**NCU07857 (60S ribosomal protein L34) in Neurospora crassa**

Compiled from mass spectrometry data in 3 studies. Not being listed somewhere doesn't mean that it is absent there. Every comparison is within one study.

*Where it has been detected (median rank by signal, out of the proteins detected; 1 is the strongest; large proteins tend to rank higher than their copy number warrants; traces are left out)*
• cultured cells  #340 of 3200 (2 studies, 190 to 480)
• mycelium  #750 of 3600 (1 study)
• conidia  #1100 of 3600 (1 study)